Chromatin-bound proteins of human hTERT-RPE1 cells pooled across parental, SMARCA4 knockout and pyridostatin-treated conditions (1 to 209 of 4599)

Chromatin pellets were isolated from hTERT-RPE1 cells, a telomerase-immortalised human retinal pigment epithelial line, and their proteins were quantified with isobaric tags. The material pools parental cells, knockout clones lacking SMARCA4 (BRG1), one of the two alternative ATPase subunits of the SWI/SNF chromatin-remodelling complexes, and cells briefly treated with pyridostatin, a ligand that stabilises G-quadruplex structures in guanine-rich DNA.

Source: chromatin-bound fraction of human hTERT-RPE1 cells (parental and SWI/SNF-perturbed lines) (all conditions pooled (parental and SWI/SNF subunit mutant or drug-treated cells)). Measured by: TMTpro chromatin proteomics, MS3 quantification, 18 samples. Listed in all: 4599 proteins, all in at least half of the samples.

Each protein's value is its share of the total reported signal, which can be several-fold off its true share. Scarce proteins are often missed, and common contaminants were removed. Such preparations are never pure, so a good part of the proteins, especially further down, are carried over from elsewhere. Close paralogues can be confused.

1. AHNAK Neuroblast differentiation-associated protein AHNAK [Q09666]: 1%, annotated in: nucleus
2. LMNA Prelamin-A/C [P02545]: 0.91%, annotated in: nucleus and nucleoplasm
3. VIM Vimentin [P08670]: 0.81%, annotated in: cytoplasm and cytoskeleton
4. H4C1 Histone H4 [P62805]: 0.55%, annotated in: nucleus and chromosome
5. HNRNPU Heterogeneous nuclear ribonucleoprotein U [Q00839]: 0.5%, annotated in: nucleus and chromosome
6. PRKDC DNA-dependent protein kinase catalytic subunit [P78527]: 0.48%, annotated in: nucleus and nucleolus
7. SNRNP200 U5 small nuclear ribonucleoprotein 200 kDa helicase [O75643]: 0.44%, annotated in: nucleus
8. MKI67 Proliferation marker protein Ki-67 [P46013]: 0.39%, annotated in: chromosome and nucleus
9. DHX9 ATP-dependent RNA helicase A [Q08211]: 0.37%, annotated in: nucleus and nucleoplasm
10. PRPF8 Pre-mRNA-processing-splicing factor 8 [Q6P2Q9]: 0.37%, annotated in: nucleus
11. MYOF Myoferlin [Q9NZM1]: 0.37%, annotated in: cell membrane and nucleus
12. DYNC1H1 Cytoplasmic dynein 1 heavy chain 1 [Q14204]: 0.36%, annotated in: cytoplasm and cytoskeleton
13. PLEC Plectin [Q15149]: 0.36%, annotated in: cytoplasm and cytoskeleton
14. MYH9 Myosin-9 [P35579]: 0.34%, annotated in: cytoplasm and cytoskeleton
15. SPTAN1 Spectrin alpha chain, non-erythrocytic 1 [Q13813]: 0.33%, annotated in: cytoplasm and cytoskeleton
16. SYNE2 Nesprin-2 [Q8WXH0]: 0.33%, annotated in: nucleus and sarcoplasmic reticulum membrane
17. ILF2 Interleukin enhancer-binding factor 2 [Q12905]: 0.32%, annotated in: nucleus and nucleolus
18. SF3B1 Splicing factor 3B subunit 1 [O75533]: 0.31%, annotated in: nucleus
19. LMNB1 Lamin-B1 [P20700]: 0.3%, annotated in: nucleus
20. MATR3 Matrin-3 [P43243]: 0.29%, annotated in: nucleus
21. NONO Non-POU domain-containing octamer-binding protein [Q15233]: 0.28%, annotated in: nucleus and nucleolus
22. SPTBN1 Spectrin beta chain, non-erythrocytic 1 [Q01082]: 0.28%, annotated in: cytoplasm and cytoskeleton
23. TPR Nucleoprotein TPR [P12270]: 0.28%, annotated in: nucleus and nuclear pore complex
24. ILF3 Interleukin enhancer-binding factor 3 [Q12906]: 0.27%, annotated in: nucleus and nucleolus
25. SF3B3 Splicing factor 3B subunit 3 [Q15393]: 0.27%, annotated in: nucleus
26. HEATR1 HEAT repeat-containing protein 1 [Q9H583]: 0.26%, annotated in: nucleus and nucleolus
27. DDX21 Nucleolar RNA helicase 2 [Q9NR30]: 0.26%, annotated in: nucleus and nucleolus
28. ANXA2 Annexin A2 [P07355]: 0.26%, annotated in: secreted and extracellular space
29. AHNAK2 Protein AHNAK2 [Q8IVF2]: 0.25%, annotated in: nucleus
30. NUMA1 Nuclear mitotic apparatus protein 1 [Q14980]: 0.25%, annotated in: nucleus and nucleoplasm
31. BAZ1B Tyrosine-protein kinase BAZ1B [Q9UIG0]: 0.25%, annotated in: nucleus
32. HNRNPK Heterogeneous nuclear ribonucleoprotein K [P61978]: 0.25%, annotated in: cytoplasm and nucleus
33. MYBBP1A Myb-binding protein 1A [Q9BQG0]: 0.24%, annotated in: cytoplasm and nucleus
34. MDN1 Midasin [Q9NU22]: 0.24%, annotated in: nucleus and nucleolus
35. HNRNPUL2 Heterogeneous nuclear ribonucleoprotein U-like protein 2 [Q1KMD3]: 0.24%, annotated in: nucleus
36. FLNA Filamin-A [P21333]: 0.24%, annotated in: cytoplasm and cell cortex
37. SYNCRIP Heterogeneous nuclear ribonucleoprotein Q [O60506]: 0.23%, annotated in: cytoplasm and microsome
38. MACROH2A1 Core histone macro-H2A.1 [O75367]: 0.23%, annotated in: nucleus and chromosome
39. RRBP1 Ribosome-binding protein 1 [Q9P2E9]: 0.22%, annotated in: endoplasmic reticulum
40. HNRNPA1 Heterogeneous nuclear ribonucleoprotein A1 [P09651]: 0.22%, annotated in: nucleus and cytoplasm
41. PDCD11 Protein RRP5 homolog [Q14690]: 0.22%, annotated in: nucleus and nucleolus
42. UTP20 Small subunit processome component 20 homolog [O75691]: 0.21%, annotated in: nucleus and nucleolus
43. HNRNPL Heterogeneous nuclear ribonucleoprotein L [P14866]: 0.21%, annotated in: nucleus and nucleoplasm
44. TOP2A DNA topoisomerase 2-alpha [P11388]: 0.21%, annotated in: cytoplasm and nucleus
45. HNRNPC Heterogeneous nuclear ribonucleoproteins C1/C2 [P07910]: 0.2%, annotated in: nucleus
46. EFTUD2 116 kDa U5 small nuclear ribonucleoprotein component [Q15029]: 0.2%, annotated in: nucleus
47. AHCTF1 Protein ELYS [Q8WYP5]: 0.2%, annotated in: cytoplasm and nucleus
48. CKAP4 Cytoskeleton-associated protein 4 [Q07065]: 0.2%, annotated in: endoplasmic reticulum and cell membrane
49. RANBP2 E3 SUMO-protein ligase RanBP2 [P49792]: 0.2%, annotated in: nucleus and nuclear pore complex
50. TOP1 DNA topoisomerase 1 [P11387]: 0.2%, annotated in: nucleus and nucleolus
51. RSL1D1 Ribosomal L1 domain-containing protein 1 [O76021]: 0.19%, annotated in: nucleus and nucleolus
52. XRCC5 X-ray repair cross-complementing protein 5 [P13010]: 0.19%, annotated in: nucleus and nucleolus
53. HNRNPM Heterogeneous nuclear ribonucleoprotein M [P52272]: 0.19%, annotated in: nucleus and nucleolus
54. DDX5 Probable ATP-dependent RNA helicase DDX5 [P17844]: 0.18%, annotated in: nucleus and nucleolus
55. SON Protein SON [P18583]: 0.18%, annotated in: nucleus
56. HNRNPA2B1 Heterogeneous nuclear ribonucleoproteins A2/B1 [P22626]: 0.18%, annotated in: nucleus and nucleoplasm
57. FBL rRNA 2'-O-methyltransferase fibrillarin [P22087]: 0.18%, annotated in: nucleus and nucleolus
58. HNRNPDL Heterogeneous nuclear ribonucleoprotein D-like [O14979]: 0.18%, annotated in: nucleus and cytoplasm
59. DDX17 Probable ATP-dependent RNA helicase DDX17 [Q92841]: 0.18%, annotated in: nucleus and nucleolus
60. CENPF Centromere protein F [P49454]: 0.18%, annotated in: cytoplasm and perinuclear region
61. NCL Nucleolin [P19338]: 0.17%, annotated in: nucleus and nucleolus
62. HSPD1 60 kDa heat shock protein, mitochondrial [P10809]: 0.17%, annotated in: mitochondrion
63. GOLGB1 Golgin subfamily B member 1 [Q14789]: 0.17%, annotated in: Golgi
64. SF3B2 Splicing factor 3B subunit 2 [Q13435]: 0.17%, annotated in: nucleus
65. DDX3X ATP-dependent RNA helicase DDX3X [O00571]: 0.17%, annotated in: cell membrane and nucleus
66. NUP98 Nuclear pore complex protein Nup98-Nup96 [P52948]: 0.17%, annotated in: nucleus and nuclear pore complex
67. TGM2 Protein-glutamine gamma-glutamyltransferase 2 [P21980]: 0.17%, annotated in: cytoplasm and cytosol
68. ZNF638 Zinc finger protein 638 [Q14966]: 0.16%, annotated in: nucleus
69. ATRX Transcriptional regulator ATRX [P46100]: 0.16%, annotated in: nucleus and chromosome
70. SFPQ Splicing factor, proline- and glutamine-rich [P23246]: 0.16%, annotated in: nucleus and cytoplasm
71. LRPPRC Leucine-rich PPR motif-containing protein, mitochondrial [P42704]: 0.16%, annotated in: mitochondrion and nucleus
72. SMC3 Structural maintenance of chromosomes protein 3 [Q9UQE7]: 0.16%, annotated in: nucleus and chromosome
73. EEF1A1 Elongation factor 1-alpha 1 [P68104]: 0.16%, annotated in: cytoplasm and nucleus
74. TOP2B DNA topoisomerase 2-beta [Q02880]: 0.15%, annotated in: nucleus and nucleolus
75. SUN2 SUN domain-containing protein 2 [Q9UH99]: 0.15%, annotated in: nucleus and endosome membrane
76. NUP205 Nuclear pore complex protein Nup205 [Q92621]: 0.15%, annotated in: nucleus and nuclear pore complex
77. NOC2L Nucleolar complex protein 2 homolog [Q9Y3T9]: 0.15%, annotated in: nucleus and nucleoplasm
78. GAPDH Glyceraldehyde-3-phosphate dehydrogenase [P04406]: 0.15%, annotated in: cytoplasm and cytosol
79. LMNB2 Lamin-B2 [Q03252]: 0.15%, annotated in: nucleus
80. SUPT16H FACT complex subunit SPT16 [Q9Y5B9]: 0.15%, annotated in: nucleus and chromosome
81. ATP5F1A ATP synthase F(1) complex subunit alpha, mitochondrial [P25705]: 0.15%, annotated in: mitochondrion and cell membrane
82. MTREX Exosome RNA helicase MTR4 [P42285]: 0.15%, annotated in: nucleus and nucleoplasm
83. YLPM1 YLP motif-containing protein 1 [P49750]: 0.15%, annotated in: nucleus
84. TLN1 Talin-1 [Q9Y490]: 0.15%, annotated in: cell projection and ruffle membrane
85. HNRNPR Heterogeneous nuclear ribonucleoprotein R [O43390]: 0.15%, annotated in: nucleus and microsome
86. HSPA8 Heat shock cognate 71 kDa protein [P11142]: 0.15%, annotated in: cytoplasm and melanosome
87. RRP12 RRP12-like protein [Q5JTH9]: 0.15%, annotated in: nucleus and nucleolus
88. SRRM2 Serine/arginine repetitive matrix protein 2 [Q9UQ35]: 0.15%, annotated in: nucleus
89. XRCC6 X-ray repair cross-complementing protein 6 [P12956]: 0.14%, annotated in: nucleus and chromosome
90. PARP1 Poly [ADP-ribose] polymerase 1 [P09874]: 0.14%, annotated in: chromosome and nucleus
91. GTPBP4 GTP-binding protein 4 [Q9BZE4]: 0.14%, annotated in: nucleus and nucleolus
92. ACTB Actin, cytoplasmic 1 [P60709]: 0.14%, annotated in: cytoplasm and cytoskeleton
93. NPM1 Nucleophosmin [P06748]: 0.14%, annotated in: nucleus and nucleolus
94. RPL4 Large ribosomal subunit protein uL4 [P36578]: 0.14%, annotated in: cytoplasm
95. ADAR Double-stranded RNA-specific adenosine deaminase [P55265]: 0.14%, annotated in: cytoplasm and nucleus
96. SRSF1 Serine/arginine-rich splicing factor 1 [Q07955]: 0.14%, annotated in: cytoplasm and nucleus
97. TRRAP Transformation/transcription domain-associated protein [Q9Y4A5]: 0.14%, annotated in: nucleus
98. ATP5F1B ATP synthase F(1) complex subunit beta, mitochondrial [P06576]: 0.14%, annotated in: mitochondrion
99. MYH10 Myosin-10 [P35580]: 0.14%, annotated in: cell projection and lamellipodium
100. FLNC Filamin-C [Q14315]: 0.14%, annotated in: cytoplasm and membrane
101. NOP58 Nucleolar protein 58 [Q9Y2X3]: 0.14%, annotated in: nucleus and nucleolus
102. SUGP2 SURP and G-patch domain-containing protein 2 [Q8IX01]: 0.14%, annotated in: nucleus
103. IMMT MICOS complex subunit MIC60 [Q16891]: 0.13%, annotated in: mitochondrion
104. URB1 Nucleolar pre-ribosomal-associated protein 1 [O60287]: 0.13%, annotated in: nucleus and nucleolus
105. SMC1A Structural maintenance of chromosomes protein 1A [Q14683]: 0.13%, annotated in: nucleus and chromosome
106. SMCHD1 Structural maintenance of chromosomes flexible hinge domain-containing protein 1 [A6NHR9]: 0.13%, annotated in: chromosome
107. PSIP1 PC4 and SFRS1-interacting protein [O75475]: 0.13%, annotated in: nucleus
108. KTN1 Kinectin [Q86UP2]: 0.13%, annotated in: endoplasmic reticulum
109. NOP56 Nucleolar protein 56 [O00567]: 0.13%, annotated in: nucleus and nucleolus
110. POLR2A DNA-directed RNA polymerase II subunit RPB1 [P24928]: 0.13%, annotated in: nucleus and cytoplasm
111. HNRNPD Heterogeneous nuclear ribonucleoprotein D0 [Q14103]: 0.13%, annotated in: nucleus and cytoplasm
112. DSP Desmoplakin [P15924]: 0.13%, annotated in: cell junction and desmosome
113. AQR RNA helicase aquarius [O60306]: 0.13%, annotated in: nucleus and nucleoplasm
114. FLNB Filamin-B [O75369]: 0.13%, annotated in: cytoplasm and cell cortex
115. H2AC4 Histone H2A type 1-B/E [P04908]: 0.13%, annotated in: nucleus and chromosome
116. DHX15 ATP-dependent RNA helicase DHX15 [O43143]: 0.13%, annotated in: nucleus and nucleolus
117. ATP2A2 Sarcoplasmic/endoplasmic reticulum calcium ATPase 2 [P16615]: 0.12%, annotated in: endoplasmic reticulum and sarcoplasmic reticulum membrane
118. PTBP1 Polypyrimidine tract-binding protein 1 [P26599]: 0.12%, annotated in: nucleus
119. RBM25 RNA-binding protein 25 [P49756]: 0.12%, annotated in: nucleus and cytoplasm
120. H1-5 Histone H1.5 [P16401]: 0.12%, annotated in: nucleus and chromosome
121. PNN Pinin [Q9H307]: 0.12%, annotated in: nucleus and cell junction
122. HNRNPH1 Heterogeneous nuclear ribonucleoprotein H [P31943]: 0.12%, annotated in: nucleus and nucleoplasm
123. MAP1B Microtubule-associated protein 1B [P46821]: 0.12%, annotated in: cytoplasm and cytoskeleton
124. KRT18 Keratin, type I cytoskeletal 18 [P05783]: 0.12%, annotated in: nucleus and cytoplasm
125. DDX18 ATP-dependent RNA helicase DDX18 [Q9NVP1]: 0.12%, annotated in: nucleus and nucleolus
126. NUP214 Nuclear pore complex protein Nup214 [P35658]: 0.12%, annotated in: nucleus and nuclear pore complex
127. PRPF19 Pre-mRNA-processing factor 19 [Q9UMS4]: 0.12%, annotated in: nucleus and nucleoplasm
128. RPL23A Large ribosomal subunit protein uL23 [P62750]: 0.12%, annotated in: cytoplasm and nucleus
129. TP53BP1 TP53-binding protein 1 [Q12888]: 0.12%, annotated in: nucleus and chromosome
130. HP1BP3 Heterochromatin protein 1-binding protein 3 [Q5SSJ5]: 0.12%, annotated in: nucleus and chromosome
131. RPL12 Large ribosomal subunit protein uL11 [P30050]: 0.12%, annotated in: cytoplasm
132. NOL11 Nucleolar protein 11 [Q9H8H0]: 0.12%, annotated in: nucleus and nucleolus
133. DDX27 Probable ATP-dependent RNA helicase DDX27 [Q96GQ7]: 0.11%, annotated in: nucleus and nucleolus
134. ZFR Zinc finger RNA-binding protein [Q96KR1]: 0.11%, annotated in: nucleus and cytoplasm
135. RPL7A Large ribosomal subunit protein eL8 [P62424]: 0.11%, annotated in: cytoplasm
136. RPN1 Dolichyl-diphosphooligosaccharide--protein glycosyltransferase subunit 1 [P04843]: 0.11%, annotated in: endoplasmic reticulum and melanosome
137. ACTN4 Alpha-actinin-4 [O43707]: 0.11%, annotated in: nucleus and cytoplasm
138. SF3A1 Splicing factor 3A subunit 1 [Q15459]: 0.11%, annotated in: nucleus
139. RPL7 Large ribosomal subunit protein uL30 [P18124]: 0.11%, annotated in: cytoplasm
140. DYSF Dysferlin [O75923]: 0.11%, annotated in: cell membrane and sarcolemma
141. MACF1 Microtubule-actin cross-linking factor 1, isoforms 1/2/3/4/5 [Q9UPN3]: 0.11%, annotated in: cytoplasm and cytoskeleton
142. RPL10A Large ribosomal subunit protein uL1 [P62906]: 0.11%, annotated in: cytoplasm
143. PKM Pyruvate kinase PKM [P14618]: 0.11%, annotated in: cytoplasm and nucleus
144. NOP2 28S rRNA (cytosine(4447)-C(5))-methyltransferase [P46087]: 0.11%, annotated in: nucleus and nucleolus
145. THOC2 THO complex subunit 2 [Q8NI27]: 0.11%, annotated in: nucleus and cytoplasm
146. NOC3L Nucleolar complex protein 3 homolog [Q8WTT2]: 0.11%, annotated in: nucleus and nucleolus
147. SYNE1 Nesprin-1 [Q8NF91]: 0.11%, annotated in: nucleus and cytoplasm
148. SART1 U4/U6.U5 tri-snRNP-associated protein 1 [O43290]: 0.11%, annotated in: nucleus
149. NSD2 Histone-lysine N-methyltransferase NSD2 [O96028]: 0.11%, annotated in: nucleus and chromosome
150. NCBP1 Nuclear cap-binding protein subunit 1 [Q09161]: 0.11%, annotated in: nucleus and cytoplasm
151. CDC5L Cell division cycle 5-like protein [Q99459]: 0.1%, annotated in: nucleus and cytoplasm
152. CLTC Clathrin heavy chain 1 [Q00610]: 0.1%, annotated in: cytoplasmic vesicle membrane and membrane
153. WDR3 WD repeat-containing protein 3 [Q9UNX4]: 0.1%, annotated in: nucleus and nucleolus
154. DDX1 ATP-dependent RNA helicase DDX1 [Q92499]: 0.1%, annotated in: nucleus and cytoplasm
155. EBNA1BP2 Probable rRNA-processing protein EBP2 [Q99848]: 0.1%, annotated in: nucleus and nucleolus
156. DDX23 Probable ATP-dependent RNA helicase DDX23 [Q9BUQ8]: 0.1%, annotated in: nucleus and chromosome
157. ATP1A1 Sodium/potassium-transporting ATPase subunit alpha-1 [P05023]: 0.1%, annotated in: cell membrane and basolateral cell membrane
158. RALY RNA-binding protein Raly [Q9UKM9]: 0.1%, annotated in: nucleus
159. SF3A3 Splicing factor 3A subunit 3 [Q12874]: 0.1%, annotated in: nucleus
160. PBRM1 Protein polybromo-1 [Q86U86]: 0.1%, annotated in: nucleus
161. NAT10 RNA cytidine acetyltransferase [Q9H0A0]: 0.1%, annotated in: nucleus and nucleolus
162. SSRP1 FACT complex subunit SSRP1 [Q08945]: 0.1%, annotated in: nucleus and nucleolus
163. RPL9 Large ribosomal subunit protein uL6 [P32969]: 0.099%, annotated in: cytoplasm
164. ACIN1 Apoptotic chromatin condensation inducer in the nucleus [Q9UKV3]: 0.099%, annotated in: nucleus and nucleoplasm
165. EXOSC10 Exosome complex component 10 [Q01780]: 0.099%, annotated in: cytoplasm and nucleus
166. UTP14A U3 small nucleolar RNA-associated protein 14 homolog A [Q9BVJ6]: 0.098%, annotated in: nucleus and nucleolus
167. EIF4A3 Eukaryotic initiation factor 4A-III [P38919]: 0.097%, annotated in: nucleus and cytoplasm
168. IQGAP1 Ras GTPase-activating-like protein IQGAP1 [P46940]: 0.097%, annotated in: cell membrane and nucleus
169. HNRNPH3 Heterogeneous nuclear ribonucleoprotein H3 [P31942]: 0.096%, annotated in: nucleus
170. NUP93 Nuclear pore complex protein Nup93 [Q8N1F7]: 0.096%, annotated in: nucleus and nuclear pore complex
171. HDLBP Vigilin [Q00341]: 0.096%, annotated in: cytoplasm and nucleus
172. PPIA Peptidyl-prolyl cis-trans isomerase A [P62937]: 0.096%, annotated in: cytoplasm and secreted
173. MCM4 DNA replication licensing factor MCM4 [P33991]: 0.096%, annotated in: nucleus and chromosome
174. RBM28 RNA-binding protein 28 [Q9NW13]: 0.096%, annotated in: nucleus and nucleolus
175. MCM6 DNA replication licensing factor MCM6 [Q14566]: 0.096%, annotated in: nucleus and chromosome
176. U2SURP U2 snRNP-associated SURP motif-containing protein [O15042]: 0.095%, annotated in: nucleus
177. EEF2 Elongation factor 2 [P13639]: 0.095%, annotated in: cytoplasm and nucleus
178. SUN1 SUN domain-containing protein 1 [O94901]: 0.094%, annotated in: nucleus
179. CHD4 Chromodomain-helicase-DNA-binding protein 4 [Q14839]: 0.094%, annotated in: nucleus and cytoplasm
180. GTF2I General transcription factor II-I [P78347]: 0.094%, annotated in: cytoplasm and nucleus
181. DDX46 Probable ATP-dependent RNA helicase DDX46 [Q7L014]: 0.094%, annotated in: nucleus and cajal body
182. ELAVL1 ELAV-like protein 1 [Q15717]: 0.094%, annotated in: cytoplasm and nucleus
183. ZMYM4 Zinc finger MYM-type protein 4 [Q5VZL5]: 0.093%
184. RRP1B Ribosomal RNA processing protein 1 homolog B [Q14684]: 0.093%, annotated in: nucleus and nucleolus
185. CORO1C Coronin-1C [Q9ULV4]: 0.092%, annotated in: cell membrane and cell projection
186. TEX10 Testis-expressed protein 10 [Q9NXF1]: 0.092%, annotated in: nucleus and nucleoplasm
187. TBL3 Transducin beta-like protein 3 [Q12788]: 0.092%, annotated in: nucleus and nucleolus
188. KPNB1 Importin subunit beta-1 [Q14974]: 0.091%, annotated in: cytoplasm and nucleus
189. HNRNPF Heterogeneous nuclear ribonucleoprotein F [P52597]: 0.09%, annotated in: nucleus and nucleoplasm
190. UBTF Nucleolar transcription factor 1 [P17480]: 0.09%, annotated in: nucleus and nucleolus
191. CEBPZ CCAAT/enhancer-binding protein zeta [Q03701]: 0.09%, annotated in: nucleus
192. RPLP2 Large ribosomal subunit protein P2 [P05387]: 0.09%
193. WDR36 WD repeat-containing protein 36 [Q8NI36]: 0.089%, annotated in: nucleus and nucleolus
194. HSPA5 Endoplasmic reticulum chaperone BiP [P11021]: 0.089%, annotated in: endoplasmic reticulum and melanosome
195. WDR43 WD repeat-containing protein 43 [Q15061]: 0.089%, annotated in: nucleus and nucleolus
196. NNT NAD(P) transhydrogenase, mitochondrial [Q13423]: 0.089%, annotated in: mitochondrion
197. TRIP12 E3 ubiquitin-protein ligase TRIP12 [Q14669]: 0.088%, annotated in: nucleus and nucleoplasm
198. NUP54 Nucleoporin p54 [Q7Z3B4]: 0.087%, annotated in: nucleus and nuclear pore complex
199. PES1 Pescadillo homolog [O00541]: 0.087%, annotated in: nucleus and nucleolus
200. HMGA1 High mobility group protein HMG-I/HMG-Y [P17096]: 0.086%, annotated in: nucleus and chromosome
201. SERPINH1 Serpin H1 [P50454]: 0.086%, annotated in: endoplasmic reticulum
202. CCAR1 Cell division cycle and apoptosis regulator protein 1 [Q8IX12]: 0.086%, annotated in: cytoplasm and perinuclear region
203. DDX24 ATP-dependent RNA helicase DDX24 [Q9GZR7]: 0.085%, annotated in: cytoplasm and nucleus
204. LGALS1 Galectin-1 [P09382]: 0.084%, annotated in: secreted and extracellular space
205. POGZ Pogo transposable element with ZNF domain [Q7Z3K3]: 0.084%, annotated in: nucleus and chromosome
206. MCM5 DNA replication licensing factor MCM5 [P33992]: 0.084%, annotated in: nucleus and chromosome
207. THOC5 THO complex subunit 5 [Q13769]: 0.084%, annotated in: nucleus and cytoplasm
208. RBM17 Splicing factor 45 [Q96I25]: 0.084%, annotated in: nucleus
209. GLYR1 Cytokine-like nuclear factor N-PAC [Q49A26]: 0.083%, annotated in: nucleus and chromosome

Nuclear lamina and chromatin proteins such as lamin A/C, lamin B1, histone H4 and macroH2A.1 rank high, together with abundant RNA-binding and splicing factors (hnRNP U, PRPF8, SNRNP200, SF3B1) and proliferation-associated chromatin proteins such as Ki-67 and topoisomerase II alpha. Large cytoskeletal and membrane-associated proteins (AHNAK, vimentin, plectin, myosin-9, filamin A, spectrins) are also prominent, as is usual for an insoluble pellet fraction, so not every protein listed is bound to DNA. Fibronectin most likely reflects extracellular matrix carried over with the pellet.